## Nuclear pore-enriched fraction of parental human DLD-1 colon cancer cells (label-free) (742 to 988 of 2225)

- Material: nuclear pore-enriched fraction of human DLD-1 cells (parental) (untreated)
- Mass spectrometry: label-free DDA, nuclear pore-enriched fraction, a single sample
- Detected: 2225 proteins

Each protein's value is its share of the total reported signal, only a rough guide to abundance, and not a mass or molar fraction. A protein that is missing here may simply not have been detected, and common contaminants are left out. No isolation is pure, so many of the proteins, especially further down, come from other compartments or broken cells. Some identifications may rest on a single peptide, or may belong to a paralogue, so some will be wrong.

742. CWC15 (Spliceosome-associated protein CWC15 homolog); 100 ppm
743. AAK1 (AP2-associated protein kinase 1); 100 ppm
744. PPP1CB (Serine/threonine-protein phosphatase PP1-beta catalytic subunit); 100 ppm
745. RBM28 (RNA-binding protein 28); 100 ppm
746. NFRKB (Nuclear factor related to kappa-B-binding protein); 100 ppm
747. MARK2 (Serine/threonine-protein kinase MARK2); 100 ppm
748. RRP1B (Ribosomal RNA processing protein 1 homolog B); 100 ppm
749. PHF5A (PHD finger-like domain-containing protein 5A); 100 ppm
750. HSPA9 (Stress-70 protein, mitochondrial); 99 ppm
751. RPS18 (Small ribosomal subunit protein uS13); 99 ppm
752. SRSF10 (Serine/arginine-rich splicing factor 10); 98 ppm
753. ARHGAP5 (Rho GTPase-activating protein 5); 98 ppm
754. CHAF1B (Chromatin assembly factor 1 subunit B); 98 ppm
755. PNPT1 (Polyribonucleotide nucleotidyltransferase 1, mitochondrial); 98 ppm
756. MAP4K4 (Mitogen-activated protein kinase kinase kinase kinase 4); 97 ppm
757. LUC7L2 (Putative RNA-binding protein Luc7-like 2); 97 ppm
758. CACYBP (Calcyclin-binding protein); 97 ppm
759. FAM169A (Soluble lamin-associated protein of 75 kDa); 97 ppm
760. CPSF4 (Cleavage and polyadenylation specificity factor subunit 4); 97 ppm
761. EPB41L2 (Band 4.1-like protein 2); 97 ppm
762. ENAH (Protein enabled homolog); 96 ppm
763. EXOSC2 (Exosome complex component RRP4); 96 ppm
764. DNAJC2 (DnaJ homolog subfamily C member 2); 95 ppm
765. H4C1 (Histone H4); 95 ppm
766. RRP8 (Ribosomal RNA-processing protein 8); 94 ppm
767. NMT1 (Glycylpeptide N-tetradecanoyltransferase 1); 94 ppm
768. SMARCD2 (SWI/SNF-related matrix-associated actin-dependent regulator of chromatin subfamily D member 2); 93 ppm
769. DDX27 (Probable ATP-dependent RNA helicase DDX27); 93 ppm
770. RSRC2 (Arginine/serine-rich coiled-coil protein 2); 93 ppm
771. CHD3 (Chromodomain-helicase-DNA-binding protein 3); 93 ppm
772. SDCBP (Syntenin-1); 93 ppm
773. TUBB3 (Tubulin beta-3 chain); 93 ppm
774. CLP1 (Polyribonucleotide 5'-hydroxyl-kinase Clp1); 92 ppm
775. MACROH2A1 (Core histone macro-H2A.1); 92 ppm
776. SPOUT1 (28S rRNA (uridine-N(3))-methyltransferase); 92 ppm
777. SF3B4 (Splicing factor 3B subunit 4); 92 ppm
778. PPIL1 (Peptidyl-prolyl cis-trans isomerase-like 1); 91 ppm
779. CCT7 (T-complex protein 1 subunit eta); 91 ppm
780. EIF3A (Eukaryotic translation initiation factor 3 subunit A); 91 ppm
781. TXLNA (Alpha-taxilin); 91 ppm
782. UBP1 (Upstream-binding protein 1); 91 ppm
783. KPNB1 (Importin subunit beta-1); 90 ppm
784. ACTR5 (Actin-related protein 5); 90 ppm
785. APOBEC3B (DNA dC->dU-editing enzyme APOBEC-3B); 90 ppm
786. SNRNP27 (U4/U6.U5 small nuclear ribonucleoprotein 27 kDa protein); 90 ppm
787. EZH2 (Histone-lysine N-methyltransferase EZH2); 90 ppm
788. MED13 (Mediator of RNA polymerase II transcription subunit 13); 90 ppm
789. CBX1 (Chromobox protein homolog 1); 90 ppm
790. ARHGAP17 (Rho GTPase-activating protein 17); 89 ppm
791. CCT2 (T-complex protein 1 subunit beta); 89 ppm
792. EPS8L2 (Epidermal growth factor receptor kinase substrate 8-like protein 2); 89 ppm
793. TFIP11 (Tuftelin-interacting protein 11); 89 ppm
794. RPLP1 (Large ribosomal subunit protein P1); 89 ppm
795. CCN2 (CCN family member 2); 89 ppm
796. TUBB6 (Tubulin beta-6 chain); 89 ppm
797. EXOSC5 (Exosome complex component RRP46); 89 ppm
798. RPS3 (Small ribosomal subunit protein uS3); 89 ppm
799. PIN4 (Peptidyl-prolyl cis-trans isomerase NIMA-interacting 4); 89 ppm
800. MPP7 (MAGUK p55 subfamily member 7); 88 ppm
801. PTPRK (Receptor-type tyrosine-protein phosphatase kappa); 88 ppm
802. AFF4 (AF4/FMR2 family member 4); 88 ppm
803. PWP1 (Periodic tryptophan protein 1 homolog); 88 ppm
804. SRSF9 (Serine/arginine-rich splicing factor 9); 87 ppm
805. CDK1 (Cyclin-dependent kinase 1); 87 ppm
806. ANAPC1 (Anaphase-promoting complex subunit 1); 87 ppm
807. FARSA (Phenylalanine--tRNA ligase alpha subunit); 87 ppm
808. EMC1 (ER membrane protein complex subunit 1); 87 ppm
809. DIP2B (Disco-interacting protein 2 homolog B); 87 ppm
810. ATP6V1A (V-type proton ATPase catalytic subunit A); 87 ppm
811. EBNA1BP2 (Probable rRNA-processing protein EBP2); 87 ppm
812. PRNP (Major prion protein); 86 ppm
813. SPEN (Msx2-interacting protein); 86 ppm
814. RPS20 (Small ribosomal subunit protein uS10); 85 ppm
815. RFC4 (Replication factor C subunit 4); 85 ppm
816. RPL8 (Large ribosomal subunit protein uL2); 84 ppm
817. CAVIN1 (Caveolae-associated protein 1); 84 ppm
818. SHMT2 (Serine hydroxymethyltransferase, mitochondrial); 84 ppm
819. SH3BP4 (SH3 domain-binding protein 4); 83 ppm
820. RSBN1 (Lysine-specific demethylase 9); 83 ppm
821. YTHDF3 (YTH domain-containing family protein 3); 82 ppm
822. MTA3 (Metastasis-associated protein MTA3); 82 ppm
823. RPL24 (Large ribosomal subunit protein eL24); 82 ppm
824. SKIC8 (Superkiller complex protein 8); 82 ppm
825. PAK4 (Serine/threonine-protein kinase PAK 4); 82 ppm
826. POLDIP3 (Polymerase delta-interacting protein 3); 82 ppm
827. CCAR1 (Cell division cycle and apoptosis regulator protein 1); 82 ppm
828. BSG (Basigin); 80 ppm
829. CD2BP2 (CD2 antigen cytoplasmic tail-binding protein 2); 80 ppm
830. PLK1 (Serine/threonine-protein kinase PLK1); 80 ppm
831. TXLNG (Gamma-taxilin); 80 ppm
832. XPC (DNA repair protein complementing XP-C cells); 79 ppm
833. AQR (RNA helicase aquarius); 79 ppm
834. TRMT1L (tRNA (guanine(27)-N(2))-dimethyltransferase); 79 ppm
835. SRSF6 (Serine/arginine-rich splicing factor 6); 79 ppm
836. MAGT1 (Dolichyl-diphosphooligosaccharide--protein glycosyltransferase subunit MAGT1); 79 ppm
837. TMA16 (Translation machinery-associated protein 16); 78 ppm
838. PRPF38B (Pre-mRNA-splicing factor 38B); 78 ppm
839. ODF2 (Outer dense fiber protein 2); 78 ppm
840. VAPA (Vesicle-associated membrane protein-associated protein A); 78 ppm
841. DDX3Y (ATP-dependent RNA helicase DDX3Y); 78 ppm
842. MPG (DNA-3-methyladenine glycosylase); 78 ppm
843. RSBN1L (Lysine-specific demethylase RSBN1L); 78 ppm
844. LASP1 (LIM and SH3 domain protein 1); 78 ppm
845. SEPTIN6 (Septin-6); 78 ppm
846. DDX50 (ATP-dependent RNA helicase DDX50); 77 ppm
847. WASF2 (Actin-binding protein WASF2); 77 ppm
848. MYBBP1A (Myb-binding protein 1A); 77 ppm
849. PDS5A (Sister chromatid cohesion protein PDS5 homolog A); 77 ppm
850. PTBP3 (Polypyrimidine tract-binding protein 3); 77 ppm
851. PRRC2C (Protein PRRC2C); 77 ppm
852. MAL2 (Protein MAL2); 76 ppm
853. CMTR1 (Cap-specific mRNA (nucleoside-2'-O-)-methyltransferase 1); 76 ppm
854. SLAIN2 (SLAIN motif-containing protein 2); 76 ppm
855. KDM5A (Lysine-specific demethylase 5A); 75 ppm
856. ALDH16A1 (Aldehyde dehydrogenase family 16 member A1); 75 ppm
857. TRAF4 (TNF receptor-associated factor 4); 75 ppm
858. EIF3B (Eukaryotic translation initiation factor 3 subunit B); 75 ppm
859. DDX24 (ATP-dependent RNA helicase DDX24); 75 ppm
860. ANAPC7 (Anaphase-promoting complex subunit 7); 74 ppm
861. ASPH (Aspartyl/asparaginyl beta-hydroxylase); 74 ppm
862. THYN1 (Thymocyte nuclear protein 1); 74 ppm
863. ABCE1 (ATP-binding cassette sub-family E member 1); 74 ppm
864. GTF2F1 (General transcription factor IIF subunit 1); 74 ppm
865. CSNK1G3 (Casein kinase I isoform gamma-3); 74 ppm
866. TFCP2 (Alpha-globin transcription factor CP2); 74 ppm
867. RPS6 (Small ribosomal subunit protein eS6); 73 ppm
868. IMMT (MICOS complex subunit MIC60); 73 ppm
869. NSD2 (Histone-lysine N-methyltransferase NSD2); 73 ppm
870. FARP1 (FERM, ARHGEF and pleckstrin domain-containing protein 1); 73 ppm
871. YTHDC2 (3'-5' RNA helicase YTHDC2); 72 ppm
872. MORF4L1 (Mortality factor 4-like protein 1); 72 ppm
873. RBM8A (RNA-binding protein 8A); 72 ppm
874. CSTF2T (Cleavage stimulation factor subunit 2 tau variant); 72 ppm
875. YARS2 (Tyrosine--tRNA ligase, mitochondrial); 72 ppm
876. ISOC1 (Isochorismatase domain-containing protein 1); 72 ppm
877. MTUS1 (Microtubule-associated tumor suppressor 1); 71 ppm
878. H1-4 (Histone H1.4); 71 ppm
879. PLCD3 (1-phosphatidylinositol 4,5-bisphosphate phosphodiesterase delta-3); 70 ppm
880. PPP1R9A (Neurabin-1); 70 ppm
881. TLK1 (Serine/threonine-protein kinase tousled-like 1); 70 ppm
882. CLEC3B (Tetranectin); 70 ppm
883. RPL12 (Large ribosomal subunit protein uL11); 69 ppm
884. ITPRID2 (Protein ITPRID2); 69 ppm
885. TJP3 (Tight junction protein ZO-3); 69 ppm
886. RPS12 (Small ribosomal subunit protein eS12); 69 ppm
887. CDH3 (Cadherin-3); 69 ppm
888. SIPA1L3 (Signal-induced proliferation-associated 1-like protein 3); 69 ppm
889. SMNDC1 (Survival of motor neuron-related-splicing factor 30); 69 ppm
890. SRPRA (Signal recognition particle receptor subunit alpha); 68 ppm
891. DDX42 (ATP-dependent RNA helicase DDX42); 68 ppm
892. PLOD1 (Procollagen-lysine,2-oxoglutarate 5-dioxygenase 1); 68 ppm
893. NHSL3 (NHS-like protein 3); 68 ppm
894. RPS27 (Small ribosomal subunit protein eS27); 67 ppm
895. FXR2 (RNA-binding protein FXR2); 67 ppm
896. SH3D19 (SH3 domain-containing protein 19); 67 ppm
897. EHMT1 (Histone-lysine N-methyltransferase EHMT1); 67 ppm
898. DNAJB1 (DnaJ homolog subfamily B member 1); 67 ppm
899. NFXL1 (NF-X1-type zinc finger protein NFXL1); 67 ppm
900. DCAF13 (DDB1- and CUL4-associated factor 13); 67 ppm
901. TOR1AIP1 (Torsin-1A-interacting protein 1); 67 ppm
902. RPL11 (Large ribosomal subunit protein uL5); 67 ppm
903. SKP1 (S-phase kinase-associated protein 1); 67 ppm
904. CALCOCO2 (Calcium-binding and coiled-coil domain-containing protein 2); 66 ppm
905. PHC3 (Polyhomeotic-like protein 3); 66 ppm
906. SRRT (Serrate RNA effector molecule homolog); 66 ppm
907. CEP170 (Centrosomal protein of 170 kDa); 66 ppm
908. PALLD (Palladin); 66 ppm
909. FOSL2 (Fos-related antigen 2); 65 ppm
910. NHSL1 (NHS-like protein 1); 65 ppm
911. YWHAZ (14-3-3 protein zeta/delta); 65 ppm
912. MAK16 (Protein MAK16 homolog); 65 ppm
913. MAGI1 (Membrane-associated guanylate kinase, WW and PDZ domain-containing protein 1); 64 ppm
914. KIFC1 (Kinesin-like protein KIFC1); 64 ppm
915. PHIP (PH-interacting protein); 63 ppm
916. SNRPD1 (Small nuclear ribonucleoprotein Sm D1); 63 ppm
917. CROCC (Rootletin); 63 ppm
918. TAOK1 (Serine/threonine-protein kinase TAO1); 63 ppm
919. SP3 (Transcription factor Sp3); 63 ppm
920. BRD3 (Bromodomain-containing protein 3); 63 ppm
921. C1orf226 (Uncharacterized protein C1orf226); 63 ppm
922. FNBP4 (Formin-binding protein 4); 62 ppm
923. C2CD5 (C2 domain-containing protein 5); 62 ppm
924. RPS7 (Small ribosomal subunit protein eS7); 62 ppm
925. MBD2 (Methyl-CpG-binding domain protein 2); 62 ppm
926. RBM17 (Splicing factor 45); 62 ppm
927. PYCR1 (Pyrroline-5-carboxylate reductase 1, mitochondrial); 62 ppm
928. PLEKHA7 (Pleckstrin homology domain-containing family A member 7); 62 ppm
929. ZC3H14 (Zinc finger CCCH domain-containing protein 14); 62 ppm
930. ILKAP (Integrin-linked kinase-associated serine/threonine phosphatase 2C); 62 ppm
931. PPIL2 (RING-type E3 ubiquitin-protein ligase PPIL2); 61 ppm
932. POLR1F (DNA-directed RNA polymerase I subunit RPA43); 61 ppm
933. RPL14 (Large ribosomal subunit protein eL14); 60 ppm
934. CREB1 (Cyclic AMP-responsive element-binding protein 1); 60 ppm
935. PINX1 (PIN2/TERF1-interacting telomerase inhibitor 1); 60 ppm
936. PKP4 (Plakophilin-4); 60 ppm
937. FRG1 (Protein FRG1); 60 ppm
938. PHGDH (D-3-phosphoglycerate dehydrogenase); 60 ppm
939. CHD7 (Chromodomain-helicase-DNA-binding protein 7); 60 ppm
940. SS18 (Protein SSXT); 60 ppm
941. CEP170B (Centrosomal protein of 170 kDa protein B); 60 ppm
942. EIF6 (Eukaryotic translation initiation factor 6); 59 ppm
943. RPS10 (Small ribosomal subunit protein eS10); 59 ppm
944. RREB1 (Ras-responsive element-binding protein 1); 59 ppm
945. CDKN2AIP (CDKN2A-interacting protein); 59 ppm
946. EPB41L1 (Band 4.1-like protein 1); 59 ppm
947. HNRNPDL (Heterogeneous nuclear ribonucleoprotein D-like); 59 ppm
948. SUPT4H1 (Transcription elongation factor SPT4); 59 ppm
949. NUP85 (Nuclear pore complex protein Nup85); 59 ppm
950. PRKCI (Protein kinase C iota type); 59 ppm
951. ZDHHC5 (Palmitoyltransferase ZDHHC5); 59 ppm
952. TAX1BP1 (Tax1-binding protein 1); 58 ppm
953. TAF1 (Transcription initiation factor TFIID subunit 1); 58 ppm
954. BMI1 (Polycomb complex protein BMI-1); 58 ppm
955. GNB1 (Guanine nucleotide-binding protein G(I)/G(S)/G(T) subunit beta-1); 58 ppm
956. SCAF4 (SR-related and CTD-associated factor 4); 57 ppm
957. TLK2 (Serine/threonine-protein kinase tousled-like 2); 57 ppm
958. LIN54 (Protein lin-54 homolog); 57 ppm
959. EHMT2 (Histone-lysine N-methyltransferase EHMT2); 57 ppm
960. DECR1 (2,4-dienoyl-CoA reductase [(3E)-enoyl-CoA-producing], mitochondrial); 57 ppm
961. SAMD9 (Sterile alpha motif domain-containing protein 9); 57 ppm
962. LRRC47 (Leucine-rich repeat-containing protein 47); 56 ppm
963. MUC5AC (Mucin-5AC); 56 ppm
964. PELP1 (Proline-, glutamic acid- and leucine-rich protein 1); 56 ppm
965. MORF4L2 (Mortality factor 4-like protein 2); 56 ppm
966. ANK3 (Ankyrin-3); 56 ppm
967. PTPN2 (Tyrosine-protein phosphatase non-receptor type 2); 56 ppm
968. SRSF5 (Serine/arginine-rich splicing factor 5); 56 ppm
969. RPS15 (Small ribosomal subunit protein uS19); 56 ppm
970. NUMB (Protein numb homolog); 55 ppm
971. NARS1 (Asparagine--tRNA ligase, cytoplasmic); 55 ppm
972. BAP1 (Ubiquitin carboxyl-terminal hydrolase BAP1); 55 ppm
973. POLR2E (DNA-directed RNA polymerases I, II, and III subunit RPABC1); 55 ppm
974. UIMC1 (BRCA1-A complex subunit RAP80); 55 ppm
975. YES1 (Tyrosine-protein kinase Yes); 55 ppm
976. CPSF3 (Cleavage and polyadenylation specificity factor subunit 3); 55 ppm
977. DOCK6 (Dedicator of cytokinesis protein 6); 55 ppm
978. UHRF2 (E3 ubiquitin-protein ligase UHRF2); 55 ppm
979. PHC2 (Polyhomeotic-like protein 2); 55 ppm
980. SNU13 (NHP2-like protein 1); 55 ppm
981. PAICS (Bifunctional phosphoribosylaminoimidazole carboxylase/phosphoribosylaminoimidazole succinocarboxamide synthetase); 54 ppm
982. LARP1 (La-related protein 1); 54 ppm
983. CLIP2 (CAP-Gly domain-containing linker protein 2); 54 ppm
984. NEBL (Nebulette); 54 ppm
985. HDLBP (Vigilin); 54 ppm
986. RYBP (RING1 and YY1-binding protein); 54 ppm
987. FNDC3A (Fibronectin type-III domain-containing protein 3A); 54 ppm
988. NHERF2 (Na(+)/H(+) exchange regulatory cofactor NHE-RF2); 54 ppm